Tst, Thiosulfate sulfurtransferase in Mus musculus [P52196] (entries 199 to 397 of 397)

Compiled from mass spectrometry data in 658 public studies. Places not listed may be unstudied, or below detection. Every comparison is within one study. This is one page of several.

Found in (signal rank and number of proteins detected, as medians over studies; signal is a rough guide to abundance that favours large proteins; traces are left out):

• alveolar macrophages; #2600 of 4000 (1 study)
• cortical neurons; #3100 of 5800 (6 studies, 1600 to 3800)
• mammary xenograft tumor (Homo sapiens with Mus musculus); #3700 of 8100 (1 study)
• neural stem cells; #3400 of 6500 (2 studies, 2300 to 4500)
• C2C12 cells; #3300 of 6100 (2 studies, 3000 to 3600)
• lineage-negative bone marrow cells; #2700 of 4000 (1 study)
• primary neurons; #4200 of 9200 (1 study)
• cultured hippocampal neurons; #2900 of 4400 (1 study)
• kidney medullary cells; #2900 of 4200 (1 study)
• pericytes; #3200 of 5000 (1 study)
• retina; #3600 of 6100 (5 studies, 1800 to 4400)
• skin fibroblasts; #3600 of 5400 (1 study)
• Th17 cells; #3900 of 6000 (1 study)
• embryonic fibroblasts; #4200 of 6900 (11 studies, middle half 3600 to 4600)
• neural retina; #4000 of 6200 (2 studies, 3100 to 5000)
• peritoneal macrophages; #4200 of 6800 (1 study)
• cultured microglia; #4300 of 7000 (1 study)
• preosteoclasts; #3900 of 5600 (1 study)
• pancreatic islets; #4000 of 5900 (5 studies, 1300 to 5300)
• neural progenitor cells; #4300 of 6300 (1 study)
• CD4+ T cells; #4500 of 6700 (2 studies, 4000 to 4900)
• Neuro-2a cells; #4800 of 7200 (2 studies, 4400 to 5200)
• B16-F10 cells; #5100 of 7400 (1 study)
• posterior presomitic mesoderm; #5400 of 7800 (1 study)

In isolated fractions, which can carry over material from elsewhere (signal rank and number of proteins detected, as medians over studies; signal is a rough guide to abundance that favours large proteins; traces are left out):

• liver, extracellular vesicles; #19 of 1400 (1 study)
• liver, cytoplasm; #71 of 6600 (1 study)
• liver, mitochondria; #45 of 1600 (9 studies, middle half 34 to 63)
• primary hepatocytes, culture medium; #86 of 2900 (1 study)
• liver, membranes; #110 of 3500 (1 study)
• mesothelial cells, membranes; #160 of 6000 (1 study)
• liver, nuclear extract; #230 of 6500 (1 study)
• brown adipocytes, mitochondria; #180 of 3200 (1 study)
• dental epithelium, nucleus; #190 of 2000 (1 study)
• kidney, mitochondria; #160 of 1100 (2 studies, 130 to 190)
• lung, extracellular vesicles; #330 of 3600 (1 study)
• kidney, extracted fraction; #260 of 2300 (1 study)
• primary hepatocytes, insoluble fraction; #270 of 2200 (1 study)
• striatum, synaptic mitochondria; #200 of 1000 (1 study)
• liver, extracellular matrix; #330 of 2800 (1 study)
• brain microvessels, microvascular fragments; #600 of 9100 (1 study)
• lung, nuclear extract; #580 of 7400 (1 study)
• brain and spinal cord, myelin; #450 of 4400 (1 study)
• hippocampus, autophagic vesicles; #300 of 1800 (1 study)
• brain, mitochondria; #340 of 2400 (3 studies, 220 to 450)
• skeletal muscle, mitochondria; #230 of 1000 (1 study)
• kidney tubular epithelial cells, mitochondria; #270 of 1400 (1 study)
• brown adipose tissue, mitochondria; #280 of 1100 (6 studies, 100 to 600)
• kidney, nuclear extract; #740 of 7200 (1 study)
• synaptosomes; #430 of 2300 (2 studies, 350 to 510)
• cerebral cortex, synaptosomes; #760 of 6400 (2 studies, 720 to 800)
• hepatocytes, culture medium; #350 of 1400 (1 study)
• liver, nucleus; #500 of 2800 (1 study)
• lung, soluble fraction; #450 of 1900 (1 study)
• heart, mitochondria; #470 of 2000 (3 studies, 400 to 570)
• inferior colliculus, synaptosome-enriched P2 fraction; #760 of 4700 (1 study)
• frontal cortex, synaptosomes; #620 of 2800 (1 study)
• gastrocnemius muscle, soluble fraction; #770 of 4300 (1 study)
• hippocampus, P2 membrane fraction; #630 of 2900 (1 study)
• hippocampus, synaptosomes; #740 of 3900 (6 studies, 460 to 1200)
• hippocampus, FACS-sorted mossy fiber synaptosomes; #600 of 2400 (1 study)
• brain, membranes; #580 of 2200 (2 studies, 220 to 950)
• liver, post-nuclear supernatant; #830 of 3800 (1 study)
• striatum, synaptosomes; #1400 of 7800 (1 study)
• cerebral cortex, synaptoneurosomes; #1200 of 5500 (2 studies, 420 to 1900)
• hippocampus, cytosol; #1400 of 7800 (1 study)
• bone marrow, membranes; #1800 of 8500 (1 study)
• heart, membranes; #1400 of 4900 (1 study)
• heart left ventricle, soluble fraction; #1600 of 5500 (1 study)
• cerebral cortex, cytosol; #2200 of 8200 (1 study)

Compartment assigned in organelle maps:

• mitochondrion; cortical neurons, liver, E14TG2a cells

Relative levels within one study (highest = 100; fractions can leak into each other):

• liver mitochondria 100, kidney mitochondria 20, brown adipose tissue mitochondria 16, heart mitochondria 4
• right ventricle 100, left ventricle 75, right atrium 46, left atrium 22
• liver 100, heart 46, lung 46, kidney 45, down to spleen 14
• liver 100, kidney 41, brain 20
• lung 100, kidney 83, spleen 1
• tendon 100, skeletal muscle 35, muscle-tendon junction 34
• microglia 100, BV-2 cells 49, cultured microglia 7
• liver 100, kidney 35, brain 20
• liver 100, kidney 43, large intestine 36, subcutaneous white adipose tissue 33, down to bone marrow 3
• dorsal spinal cord 100, sciatic nerve 30, paw skin 24, dorsal root ganglion 15
• cerebellum 100, tectum 90, olfactory bulb 58, hippocampus 50, down to septum 43
• fractions of 4T1 cells: motile vesicles 100, blebbisomes 59, 2800 g pellet 15, large extracellular vesicles 8, down to small extracellular vesicles 5

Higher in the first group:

• splenic CD23+ B cells from mice, purified and stimulated in vitro | TLR9 ligand added vs none, in wild-type B cells stimulated with anti-IgM and anti-CD40 | 1.4× (n=4)
• splenic CD23+ B cells from mice, purified and stimulated in vitro | TLR9 ligand added vs none, in Rock1 knockout B cells stimulated with anti-IgM and anti-CD40 | 1.4× (n=4)
• single pre-implantation mouse embryos | mTOR inhibitor (5 days) vs normal E4.5 | 1.6× (n=4)
• brain of C57BL/6J mice | 4 weeks vs 1 week of age | 2.2× (n=9)
• activated CD8+ T cells isolated from spleen and lymph nodes of mice | D-alpha-hydroxybutyrate vs control | 3.3× (n=3)
• cerebellum of adult mice | insulin glargine vs vehicle, in Atm knockout | 1.6× (n=3)
• corpus callosum of mice | lysolecithin lesion at 14 dpi vs no injection | 1.7× (n=5)
• mouse embryonic fibroblasts and early iPSC colonies during reprogramming with Yamanaka factors | day 3 vs day 0 of reprogramming, wild-type | 3.8× (n=3)
• mouse embryonic fibroblasts and early iPSC colonies during reprogramming with Yamanaka factors | day 3 vs day 0 of reprogramming, CYLD-deficient | 3.5× (n=3)
• immortalized mouse embryonic fibroblasts | Clpp knockout vs control, both with non-targeting siRNA | quantified only in CLPP KO (n=3)
• immortalized mouse embryonic fibroblasts | Lonp1 siRNA knockdown (48 h) vs non-targeting siRNA | quantified only in LONP1 KD (n=3)
• immortalized mouse embryonic fibroblasts | Clpp knockout plus Lonp1 knockdown vs control | quantified only in CLPP KO + LONP1 KD (n=3)
• mouse E14Tg2a embryonic stem cells | CHIR99021 only (PD0325901 withdrawn) for 1 day vs 2iL | 1.5× (n=3)
• neutrophils differentiated from mouse Hoxb8 cells for 4 days vs mouse Hoxb8 cell-derived progenitors, before differentiation | day 4 neutrophils vs day 0 progenitors, control cells | quantified only in d4 control (n=3)
• whole lenses of postnatal day 30 C57BL/6J mice vs whole lenses of postnatal day 1 C57BL/6J mice | postnatal day 30 vs postnatal day 1, wild type | 1.8× (n=3)
• liver of male C57BL/6 mice | NPLC0393 vs no NPLC0393, both with CCl4 | 1.3× (n=3)
• liver tissue of adult male C57BL/6N mice on a high-fat diet | IMT vs vehicle, both on a high-fat diet | 1.6× (n=3)
• cytoplasmic fraction of livers from 3-month-old C57BL/6 mice | p62 S351A knock-in vs p62 wild type, both with hepatocyte Atg7 knockout | 1.6×
• cytoplasmic fraction of livers from 3-month-old C57BL/6 mice | p62 T352A knock-in vs p62 wild type, both with hepatocyte Atg7 knockout | 2.7×
• microdissected small cell lung cancer tumor areas from formalin-fixed lungs of RPF genetically engineered mice | cisplatin-treated alveolar lesions vs vehicle-treated central lesions | 2.7× (n=3)
• primary hepatocytes isolated from liver of adult male C57BL/6NTac mice and 2D-cultured vs liver of adult male C57BL/6NTac mice | 24 h 2D culture of primary hepatocytes vs whole liver | 1.9× (n=8)
• sorted male germ cells from mouse testis | round spermatids vs late diplotene spermatocytes | 2.2× (n=3)
• sorted male germ cells from mouse testis | early diplotene vs late pachytene spermatocytes | 2.9× (n=3)
• subcutaneous white adipose tissue of male C57BL/6J mice | cold (5 °C) vs thermoneutral (30 °C), 3 weeks | 2.3× (n=5)
• testes of adult mice | Mov10l1 conditional knockout vs littermate control | 1.9× (n=5)
• testis of six-week-old male C57 mice | NHWD870 (4 mg/kg, 3 weeks) vs untreated | 1.5× (n=3)

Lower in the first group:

• 3T3-L1 adipocytes differentiated in culture | Lactobacillus reuteri lysate vs untreated, day 8 of differentiation | 3.8× (n=4)
• splenic follicular B cells from mice, sorted and activated in culture with anti-IgM and IL-4 for 24 h | Myc knockout vs control | 1.8× (n=3)
• adipocyte-derived extracellular vesicles from epididymal white adipose tissue of male C57BL/6J mice, isolated by ultracentrifugation | obese vs lean mice, ultracentrifugation-isolated AdEVs | quantified only in lean UC (n=4)
• aorta of Ldlr-deficient mice | high-fat diet vs regular chow diet, 3 months | 2.2× (n=4)
• single pre-implantation mouse embryos | CPT1 inhibitor vs none, both under mTOR inhibitor for 5 days | 2.6× (n=4)
• cytoplasmic fraction of bone marrow cells from INR leukemic mice co-cultured with bone marrow endothelial cells | Compound 27 Elovl1 inhibitor (5 days) vs vehicle | 2.8× (n=3)
• membrane fraction of bone marrow cells from INR leukemic mice co-cultured with bone marrow endothelial cells | Compound 27 Elovl1 inhibitor (7 days) vs vehicle | 2.2× (n=3)
• myelin purified from brains of mice | Fa2h knockout vs wild type, at 13 months of age | 1.4× (n=3)
• brown adipose tissue of adult mice | germline Ucp1 knockout vs wild type | 1.3× (n=8)
• interscapular brown adipose tissue of mice | high-fat diet vs normal chow diet | 1.8× (n=4)
• brown adipose tissue of mice | 12 weeks high-fat diet vs chow diet, in wild type | 1.8× (n=4)
• mouse C3H10T1/2 cells | Acly shRNA knockdown vs control | 1.6× (n=3)
• isolated colonic epithelial cells of mice | Citrobacter rodentium infection (14 days) vs uninfected, in epithelial Dhps-deleted mice | 1.8× (n=3)
• isolated colonic epithelial cells of mice | epithelial Dhps deletion vs floxed control, both infected with Citrobacter rodentium | 1.6× (n=3)
• EpCAM+ colonic epithelial cells sorted from distal colon of C57BL/6 mice | wild-type C. rodentium-attached cells (6 dpi) vs uninfected | 2.5× (n=3)
• EpCAM+ colonic epithelial cells sorted from distal colon of C57BL/6 mice | CRM12 C. rodentium-attached cells (6 dpi) vs uninfected | 2× (n=3)
• mouse embryonic stem cells (E14TG2a) differentiated towards epiblast-like cells | 48 h of epiblast-like cell induction vs untreated | 1.7× (n=4)
• mouse embryonic stem cells (E14TG2a) differentiated towards epiblast-like cells | 72 h of epiblast-like cell induction vs untreated | 2.1× (n=4)
• mouse E14Tg2a embryonic stem cells | serum/LIF steady state vs 2iL ground state | 1.9× (n=3)
• mouse E14Tg2a embryonic stem cells | epiblast-like stem cells (72 h) vs 2iL ground state | 2× (n=3)
• female 1.8 XX mouse embryonic stem cells | XO vs XX wild type | 1.8× (n=6)
• mouse EPP2 pancreatic cancer cells with doxycycline-induced Cas9 | Ctu1 knockout vs control, both DMSO | 1.7× (n=5)
• mouse EPP2 pancreatic cancer cells with doxycycline-induced Cas9 | Elp3 knockout vs control, both DMSO | 2.1× (n=5)
• mouse EPP2 pancreatic cancer cells with doxycycline-induced Cas9 | Ctu1 knockout vs control, both with 50 nM rapamycin | 1.6× (n=5)
• forepaws of mice | RDEB vs wild type, 3-4 weeks old | 2.6× (n=3)
• mouse embryonic stem cell-derived gastruloids | 48 h vs 0 h | 3× (n=3)
• mouse embryonic stem cell-derived gastruloids | 72 h vs 0 h | 4.6× (n=3)
• mouse embryonic stem cell-derived gastruloids | 96 h vs 0 h | 4.7× (n=3)
• mouse embryonic stem cell-derived gastruloids | 120 h vs 0 h | 3.9× (n=3)
• hearts of 26-day-old Bud23 fl/fl mice | Bud23 knockout (Mck-Cre) vs Cre-negative littermate control | 1.9× (n=3)
• heart tissue of mice | heterozygous Chchd10 mutant knock-in vs wild type | 1.5× (n=4)
• heart of young mice | cardiac-specific Cox10 knockout vs wild type | 1.4× (n=5)
• inguinal white adipose tissue of adult male C57BL/6J mice | high-fat diet-induced obesity vs chow-fed control | 4.5× (n=5)
• intestinal epithelial cells isolated from the colon of mice | wild-type Citrobacter rodentium infection vs uninfected | 1.7× (n=2)
• mini-gut organoids grown from mouse Lgr5+ intestinal stem cells in Matrigel | differentiated enterocyte-like state (Wnt inhibition with IWP-2) vs crypt-like state (Wnt stimulation with CHIR99021) | 1.5× (n=3)
• mini-gut organoids grown in Matrigel from mouse Lgr5+ intestinal stem cells | differentiated (Wnt inhibition, IWP-2) vs crypt-like (Wnt stimulation, CHIR99021) | 1.5× (n=3)
• small intestinal organoids from VillinCreER T2 Cdk8 flox/flox Cdk19 knockout mice | 4-OHT-induced Cdk8 deletion (Cdk8/19 knockout) vs ethanol vehicle | 1.5× (n=3)
• kidney of adult mice | unilateral ureteral obstruction vs sham operation | 7.1× (n=5)
• Slc33a1 knockout KPK mouse lung cancer cells | Slc33a1 knockout with empty vector vs Slc33a1 cDNA add-back | 1.9× (n=3)
• mitochondria isolated from liver of adult C3H/HeJ mice | DEN-induced tumor vs nontumor tissue of DEN-treated mice | 1.6× (n=9)
• livers of 5-week-old HyD-LIR flox/flox mice | hepatocyte-specific HyD-LIR-Venus expression (Alb-Cre) vs HyD-LIR flox/flox control without Cre | 1.7×
• liver of C57BL/6N-background mice | Apc/Smad4 intestinal cancer cachexia vs wild-type littermates, females | 1.3× (n=2)
• liver of male C57BL/6 mice | CCl4 vs olive oil control | 1.4× (n=3)
• liver of LAP-tTA/tetO-MYC mice | MYC-driven hepatocellular carcinoma (MYC on) vs normal liver (MYC off) | 3.8× (n=9)
• livers of adult female mice after 24 h fasting | hepatocyte Tsc1 knockout with RagA GTP vs wild type | 1.8× (n=4)
• liver of mice | advanced NASH (fibrotic) vs normal | 1.6× (n=8)
• cytoplasmic fraction of livers from 3-month-old C57BL/6 mice | hepatocyte-specific Atg7 knockout vs control | 3×
• cytoplasmic fraction of livers from 3-month-old C57BL/6 mice | hepatocyte Atg7 knockout with p62 S351A vs control | 1.9×
• lung of adult C57BL/6J mice | bleomycin (21 days) vs PBS, in wild type | 1.6× (n=3)
• mouse MH22a hepatoma cells | tirapazamine-resistant subline (kept in 5 µM tirapazamine) vs parental line | 1.5× (n=3)
• prostate tissue of mice | hormone pellet (8 weeks) vs untreated | 2.7× (n=7)
• proximal colon of mice | treated vs untreated | 1.7× (n=8)
• subcutaneous white adipose tissue of adult male C57BL/6 mice | high-fat diet vs control diet | 3.3× (n=6)
• subcutaneous white adipose tissue of adult male C57BL/6 mice | high-fat diet in low responders vs control diet | 2.8× (n=5)
• visceral white adipose tissue of adult male C57BL/6 mice | high-fat diet vs control diet | 4.2× (n=6)
• visceral white adipose tissue of adult male C57BL/6 mice | high-fat diet in low responders vs control diet | 3.2× (n=6)

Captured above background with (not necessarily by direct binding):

• phagosome lumen proximity-labeling pull-downs from immortalized mouse bone marrow-derived macrophages | HRP-coated E. coli phagosome labeling vs unlabeled E. coli control | quantified only in HRP E. coli (n=3)

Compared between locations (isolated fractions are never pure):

• extracellular vesicles from mouse 4T1 breast cancer cells | MoVes vs small EVs | 21× higher (n=3)
• extracellular vesicles from mouse 4T1 breast cancer cells | MoVes vs large EVs | 10× higher (n=3)
• Mus musculus | abscess interface vs cortex, 10 days post infection | 13× lower (n=2)
• Mus musculus | brain capillary fraction vs whole brain lysate | 2.3× lower (n=4)
• Mus musculus | isolated brain endothelial cells vs full brain tissue | 1.9× higher (n=4)
• Mus musculus synaptic membranes | cerebellum vs hippocampus, males | 1.6× higher (n=4)
• Mus musculus | cerebellum vs frontal cortex | 1.9× higher (n=8)
• Mus musculus | GFP-positive interneurons vs GFP-negative cells, both from sham mice | 5.3× lower (n=6)
• Mus musculus | GFP-positive interneurons vs GFP-negative cells, both sham | 6× lower (n=6)
• Mus musculus | dorsal spinal cord vs dorsal root ganglia | 6.8× higher (n=6)
• FACS-sorted cells from mouse embryonic stem cell-derived gastruloids | BFP-positive vs reporter-negative cells | 5.1× higher (n=3)
• Mus musculus mitochondria | heart vs brown adipose tissue | 3.9× lower (n=5)
• Mus musculus mitochondria | heart vs skeletal muscle mitochondria, fed | 3.2× lower (n=5)
• Mus musculus mitochondria | kidney vs liver | 4.7× lower (n=5)
• Mus musculus | kidney vs brain | 2× higher (n=2)
• Mus musculus | kidney vs brain | 1.7× higher (n=2)
• Mus musculus nuclear extract | kidney vs liver, ZT4 | 3.7× lower (n=3)
• Mus musculus nuclear extract | kidney vs liver, ZT10 | 4.6× lower (n=3)
• Mus musculus | abscess vs cortex, 4 days post infection | 4.6× lower (n=3)
• Mus musculus | abscess vs cortex, 10 days post infection | quantified only in Cortex 10 dpi (n=2)
• heart tissue of mice | left atrium vs left ventricle | 3.4× lower (n=3)
• Mus musculus mitochondria | liver vs heart | 26× higher (n=5)
• Mus musculus | liver vs kidney | 2.3× higher (n=4)
• Mus musculus | liver vs brain | 5.1× higher (n=2)
• Mus musculus liver | pericentric heterochromatin vs whole nuclei, liver | quantified only in liver nuclei (n=3)
• Mus musculus | liver vs brain | 4.9× higher (n=2)
• Mus musculus membranes | lung vs liver | 35× lower (n=3)
• Mus musculus nuclear extract | lung vs liver, ZT10 | 8.6× lower (n=3)
• mouse neural stem cells | nucleus vs whole cell input | 1.5× lower (n=4)
• heart tissue of mice | right atrium vs right ventricle | 1.9× lower (n=3)
• Mus musculus | epithelial cell-enriched fraction vs whole jejunum tissue | 1.5× higher (n=9)
• soleus muscle of mice, dissected into parts | tendon vs central muscle | 2.9× higher (n=4)
• soleus muscle of mice, dissected into parts | tendon vs muscle-tendon junction | 2.8× higher (n=4)

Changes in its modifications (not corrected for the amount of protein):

• S143 phosphorylation (P52196): liver of mice | long-acting glucagon analogue vs vehicle, chow diet | 2.4× higher (n=4)